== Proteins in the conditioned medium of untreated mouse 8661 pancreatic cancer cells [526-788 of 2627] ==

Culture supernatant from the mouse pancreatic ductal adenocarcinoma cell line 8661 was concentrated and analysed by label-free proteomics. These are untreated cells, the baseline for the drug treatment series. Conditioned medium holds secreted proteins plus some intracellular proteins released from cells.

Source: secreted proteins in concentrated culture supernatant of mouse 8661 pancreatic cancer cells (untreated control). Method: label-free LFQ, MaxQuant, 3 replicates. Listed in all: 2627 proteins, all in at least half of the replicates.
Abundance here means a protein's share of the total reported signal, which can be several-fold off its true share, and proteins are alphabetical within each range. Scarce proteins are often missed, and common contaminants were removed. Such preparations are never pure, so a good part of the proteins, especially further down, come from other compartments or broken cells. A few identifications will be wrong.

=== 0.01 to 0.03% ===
* 2200002D01Rik (RIKEN cDNA 2200002D01 gene)
* Aars1 (Alanine--tRNA ligase, cytoplasmic)
* Acat2 (Acetyl-CoA acetyltransferase, cytosolic)
* Actr2 (Actin-related protein 2)
* Adam17 (Disintegrin and metalloproteinase domain-containing protein 17)
* Adamtsl4 (ADAMTS-like protein 4)
* Adgrg6 (Adhesion G-protein coupled receptor G6)
* Adh5 (Alcohol dehydrogenase class-3)
* Adpgk (ADP-dependent glucokinase)
* Akr1b1 (Aldo-keto reductase family 1 member B1)
* Aldh9a1 (4-trimethylaminobutyraldehyde dehydrogenase)
* Anxa1 (Annexin A1)
* Ap2a2 (AP-2 complex subunit alpha-2)
* Ap2b1 (AP-2 complex subunit beta)
* Arhgef11 (Rho guanine nucleotide exchange factor 11)
* Arpc4 (Actin-related protein 2/3 complex subunit 4)
* Arpc5 (Actin-related protein 2/3 complex subunit 5)
* Atox1 (Copper transport protein ATOX1)
* Atp5f1b (ATP synthase F(1) complex catalytic subunit beta, mitochondrial)
* B3gat3 (Galactosylgalactosylxylosylprotein 3-beta-glucuronosyltransferase 3)
* B3GNT2 (N-acetyllactosaminide beta-1,3-N-acetylglucosaminyltransferase 2)
* B4galnt1 (Beta-1,4 N-acetylgalactosaminyltransferase 1)
* Banf1 (Barrier-to-autointegration factor)
* Basp1 (Brain acid soluble protein 1)
* Bax (Apoptosis regulator BAX)
* Blmh (Bleomycin hydrolase)
* C4b (Complement C4-B)
* Canx (Calnexin)
* Capza2 (F-actin-capping protein subunit alpha-2)
* Capzb (F-actin-capping protein subunit beta)
* Cars1 (Cysteine--tRNA ligase, cytoplasmic)
* Casp3 (Caspase-3)
* Cavin1 (Caveolae-associated protein 1)
* Cd2ap (CD2-associated protein)
* Cdc42 (Cell division control protein 42 homolog)
* Cgref1 (Cell growth regulator with EF hand domain protein 1)
* Clic4 (Chloride intracellular channel protein 4)
* Cln5 (Bis(monoacylglycero)phosphate synthase CLN5)
* Clta (Clathrin light chain A)
* Cmpk1 (UMP-CMP kinase)
* Cndp2 (Cytosolic non-specific dipeptidase)
* Colgalt1 (Procollagen galactosyltransferase 1)
* Copa (Coatomer subunit alpha)
* Copb1 (Coatomer subunit beta)
* Coro1c (Coronin-1C)
* Crp (C-reactive protein)
* Cs (Citrate synthase, mitochondrial)
* Csf1 (Macrophage colony-stimulating factor 1)
* Csrp1 (Cysteine and glycine-rich protein 1)
* Ctnnb1 (Catenin beta-1)
* Cxcl17 (C-X-C motif chemokine 17)
* Cxcl5 (C-X-C motif chemokine 5)
* Dars1 (Aspartate--tRNA ligase, cytoplasmic)
* Ddx17 (Probable ATP-dependent RNA helicase DDX17)
* Ddx5 (Probable ATP-dependent RNA helicase DDX5)
* Dhx9 (ATP-dependent RNA helicase A)
* Dpp3 (Dipeptidyl peptidase 3)
* Dpp7 (Dipeptidyl peptidase 2)
* Dpysl3 (Dihydropyrimidinase-related protein 3)
* Dsg2 (Desmoglein-2)
* Efna5 (Ephrin-A5)
* Eftud2 (116 kDa U5 small nuclear ribonucleoprotein component)
* Eif2s3x/Eif2s3y (Eukaryotic translation initiation factor 2 subunit 3, X-linked)
* Eif3b (Eukaryotic translation initiation factor 3 subunit B)
* Eif3c (Eukaryotic translation initiation factor 3 subunit C)
* Eif4b (Eukaryotic translation initiation factor 4B)
* Eif5b (Eukaryotic translation initiation factor 5B)
* Eif6 (Eukaryotic translation initiation factor 6)
* Epha2 (Ephrin type-A receptor 2)
* Epha4 (Ephrin type-A receptor 4)
* Erh (Enhancer of rudimentary homolog)
* Erp44 (Endoplasmic reticulum resident protein 44)
* Fam3c (Protein FAM3C)
* Fuca1 (Tissue alpha-L-fucosidase)
* Fus (RNA-binding protein FUS)
* Gcnt1 (Beta-1,3-galactosyl-O-glycosyl-glycoprotein beta-1,6-N-acetylglucosaminyltransferase)
* Gkn1 (Gastrokine-1)
* Gkn2 (Gastrokine-2)
* Glo1 (Lactoylglutathione lyase)
* Glod4 (Glyoxalase domain-containing protein 4)
* Glrx3 (Glutaredoxin-3)
* Glud1 (Glutamate dehydrogenase 1, mitochondrial)
* Glul (Glutamine synthetase)
* Gm2a (Ganglioside GM2 activator)
* Gnptg (N-acetylglucosamine-1-phosphotransferase subunit gamma)
* Golim4 (Golgi integral membrane protein 4)
* H1-0 (Histone H1.0)
* Hk1 (Hexokinase-1)
* Hmga2 (High mobility group protein HMGI-C)
* Hs3st1 (Heparan sulfate glucosamine 3-O-sulfotransferase 1)
* Hspa9 (Stress-70 protein, mitochondrial)
* Iars1 (Isoleucine--tRNA ligase, cytoplasmic)
* Ide (Insulin-degrading enzyme)
* Ids (Iduronate 2-sulfatase)
* Ifnar2 (Interferon alpha/beta receptor 2)
* Igf2r (Cation-independent mannose-6-phosphate receptor)
* Ilf3 (Interleukin enhancer-binding factor 3)
* Ilk (Scaffold protein ILK)
* Ipo5 (Importin-5)
* Itfg2 (KICSTOR complex protein ITFG2)
* Itga2 (Integrin alpha-2)
* Itgb1 (Integrin beta-1)
* Krt20 (Keratin, type I cytoskeletal 20)
* Lgals4 (Galectin-4)
* Lrp6 (Low-density lipoprotein receptor-related protein 6)
* Lrp8 (Low-density lipoprotein receptor-related protein 8)
* Lrrc59 (Leucine-rich repeat-containing protein 59)
* Man2a1 (Alpha-mannosidase 2)
* Mapk1 (Mitogen-activated protein kinase 1)
* Marcks (Myristoylated alanine-rich C-kinase substrate)
* Mat2a (S-adenosylmethionine synthase isoform type-2)
* Mcm7 (DNA replication licensing factor MCM7)
* Mrps30 (Large ribosomal subunit protein mL65)
* Mtpn (Myotrophin)
* Mybbp1a (Myb-binding protein 1A)
* Myl12a (Myosin, light chain 12A, regulatory, non-sarcomeric)
* Naaa (N-acylethanolamine-hydrolyzing acid amidase)
* Naca (Nascent polypeptide-associated complex subunit alpha)
* Nap1l1 (Nucleosome assembly protein 1-like 1)
* Nap1l4 (Nucleosome assembly protein 1-like 4)
* Nars1 (Asparagine--tRNA ligase, cytoplasmic)
* Nfkb1 (Nuclear factor NF-kappa-B p105 subunit)
* Nme1 (Nucleoside diphosphate kinase A)
* Nono (Non-POU domain-containing octamer-binding protein)
* Nop56 (Nucleolar protein 56)
* Notch2 (Neurogenic locus notch homolog protein 2)
* Nptn (Neuroplastin)
* Nsfl1c (NSFL1 cofactor p47)
* Ocrl (Inositol polyphosphate 5-phosphatase OCRL)
* Ola1 (Obg-like ATPase 1)
* Pcbp1 (Poly(rC)-binding protein 1)
* Pcdhgc3 (Protocadherin gamma-C3)
* Pdcd6ip (Programmed cell death 6-interacting protein)
* Pdgfb (Platelet-derived growth factor subunit B)
* Pdgfd (Platelet-derived growth factor D)
* Pdlim5 (PDZ and LIM domain protein 5)
* Pepd (Xaa-Pro dipeptidase)
* Pfas (Phosphoribosylformylglycinamidine synthase)
* Pfkl (ATP-dependent 6-phosphofructokinase, liver type)
* Pgls (6-phosphogluconolactonase)
* Pgm1 (Phosphoglucomutase-1)
* Phgdh (D-3-phosphoglycerate dehydrogenase)
* Plat (Tissue-type plasminogen activator)
* Plxnb2 (Plexin-B2)
* Pofut2 (GDP-fucose protein O-fucosyltransferase 2)
* Ppa1 (Inorganic pyrophosphatase)
* Ppp1ca (Serine/threonine-protein phosphatase PP1-alpha catalytic subunit)
* Prdx5 (Peroxiredoxin-5, mitochondrial)
* Prpf19 (Pre-mRNA-processing factor 19)
* Psip1 (PC4 and SFRS1-interacting protein)
* Psma1 (Proteasome subunit alpha type-1)
* Psma2 (Proteasome subunit alpha type-2)
* Psma3 (Proteasome subunit alpha type-3)
* Psma4 (Proteasome subunit alpha type-4)
* Psmb1 (Proteasome subunit beta type-1)
* Psmb2 (Proteasome subunit beta type-2)
* Psmb5 (Proteasome subunit beta type-5)
* Psmb6 (Proteasome subunit beta type-6)
* Psmd1 (26S proteasome non-ATPase regulatory subunit 1)
* Psmd11 (26S proteasome non-ATPase regulatory subunit 11)
* Psmd2 (26S proteasome non-ATPase regulatory subunit 2)
* Psme1 (Proteasome activator complex subunit 1)
* Ptgr1 (Prostaglandin reductase 1)
* Rad23b (UV excision repair protein RAD23 homolog B)
* Rars1 (Arginine--tRNA ligase, cytoplasmic)
* Rbbp4 (Histone-binding protein RBBP4)
* Rbm3 (RNA-binding protein 3)
* Rcc2 (Protein RCC2)
* Rnpep (Aminopeptidase B)
* Rpl14 (Large ribosomal subunit protein eL14)
* Rpl17 (Large ribosomal subunit protein uL22)
* Rpl18a (Large ribosomal subunit protein eL20)
* Rpl19 (Large ribosomal subunit protein eL19)
* Rpl27a (Large ribosomal subunit protein uL15)
* Rpl35a (Large ribosomal subunit protein eL33)
* Rpl8 (Large ribosomal subunit protein uL2)
* Rplp1 (Large ribosomal subunit protein P1)
* Rps11 (Small ribosomal subunit protein uS17)
* Rps15a (Small ribosomal subunit protein uS8)
* Rps6 (Small ribosomal subunit protein eS6)
* Ruvbl1 (RuvB-like 1)
* S100a13 (Protein S100-A13)
* S100a4 (Protein S100-A4)
* Sema6a (Semaphorin-6A)
* Septin11 (Septin-11)
* Septin7 (Septin-7)
* Serpinb9 (Leukocyte elastase inhibitor)
* Serpinf1 (Pigment epithelium-derived factor)
* Sh3bgrl3 (SH3 domain-binding glutamic acid-rich-like protein 3)
* Shmt2 (Serine hydroxymethyltransferase, mitochondrial)
* Siae (Sialate O-acetylesterase)
* Smpd1 (Sphingomyelin phosphodiesterase)
* Smpdl3a (Cyclic GMP-AMP phosphodiesterase SMPDL3A)
* Srsf2 (Serine/arginine-rich splicing factor 2)
* Srsf3 (Serine/arginine-rich splicing factor 3)
* St13 (Hsc70-interacting protein)
* St3gal4 (CMP-N-acetylneuraminate-beta-galactosamide-alpha-2,3-sialyltransferase 4)
* St3gal6 (Type 2 lactosamine alpha-2,3-sialyltransferase)
* Stam (Signal transducing adapter molecule 1)
* Stmn1 (Stathmin)
* Tardbp (TAR DNA-binding protein 43)
* Tfrc (Transferrin receptor protein 1)
* Thsd4 (Thrombospondin type-1 domain-containing protein 4)
* Tjp2 (Tight junction protein 2)
* Tmem132a (Transmembrane protein 132A)
* Tmsb4x (Thymosin beta-4)
* Tor1aip2 (Torsin-1A-interacting protein 2)
* Twsg1 (Twisted gastrulation protein homolog 1)
* Txndc12 (Thioredoxin domain-containing protein 12)
* Txnl1 (Thioredoxin-like protein 1)
* U2af2 (Splicing factor U2AF 65 kDa subunit)
* Uba2 (SUMO-activating enzyme subunit 2)
* Ube2i (SUMO-conjugating enzyme UBC9)
* Ube2n (Ubiquitin-conjugating enzyme E2 N)
* Usp5 (Ubiquitin carboxyl-terminal hydrolase 5)
* Uxs1 (UDP-glucuronic acid decarboxylase 1)
* Vps35 (Vacuolar protein sorting-associated protein 35)
* Xpo1 (Exportin-1)

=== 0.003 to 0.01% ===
* Actr1b (Beta-centractin)
* Alyref (THO complex subunit 4)
* Ang (Angiogenin)
* Anxa4 (Annexin A4)
* Apeh (Acylamino-acid-releasing enzyme)
* Arsb (Arylsulfatase B)
* Blvrb (Flavin reductase (NADPH))
* Bpnt1 (3'(2'),5'-bisphosphate nucleotidase 1)
* Capza1 (F-actin-capping protein subunit alpha-1)
* Chd4 (Chromodomain-helicase-DNA-binding protein 4)
* Cntnap5c/Cntnap5b (Contactin-associated protein like 5-3)
* Dnajc10 (DnaJ homolog subfamily C member 10)
* Eif3i (Eukaryotic translation initiation factor 3 subunit I)
* Fkbp3 (Peptidyl-prolyl cis-trans isomerase FKBP3)
* FRRS1 (Ferric-chelate reductase 1)
* Fzd6 (Frizzled-6)
* Glg1 (Golgi apparatus protein 1)
* Hnrnpul2 (Heterogeneous nuclear ribonucleoprotein U-like protein 2)
* Idi1 (Isopentenyl-diphosphate Delta-isomerase 1)
* Map4 (Microtubule-associated protein 4)
* Niban2 (Protein Niban 2)
* Pafah1b3 (Platelet-activating factor acetylhydrolase IB subunit alpha1)
* Pcdhgb6 (Protocadherin gamma B6)
* Pdlim1 (PDZ and LIM domain protein 1)
* Pgm2 (Phosphopentomutase)
* Plod2 (Procollagen-lysine,2-oxoglutarate 5-dioxygenase 2)
* Pls1 (Plastin-1)
* Ppid (Peptidyl-prolyl cis-trans isomerase D)
* Prpf8 (Pre-mRNA-processing-splicing factor 8)
* Psmb3 (Proteasome subunit beta type-3)
* Psmc2 (26S proteasome regulatory subunit 7)
* Psmd6 (26S proteasome non-ATPase regulatory subunit 6)
* Psmd7 (26S proteasome non-ATPase regulatory subunit 7)
* Rac1/Rac3/Rac2 (Ras-related C3 botulinum toxin substrate 1)
* Rpl10/Rpl10l (Large ribosomal subunit protein uL16)
* Rpl13 (Large ribosomal subunit protein eL13)
* Rpl30 (Large ribosomal subunit protein eL30)
* Rtn4 (Reticulon-4)
* Septin9 (Septin-9)
* Sh3bgrl (Adapter Sh3bgrl)
* Smarcc2 (SWI/SNF complex subunit SMARCC2)
* Ssb (Lupus La protein homolog)
* Vps29 (Vacuolar protein sorting-associated protein 29)
* Yars1 (Tyrosine--tRNA ligase, cytoplasmic)
* Ywhah (14-3-3 protein eta)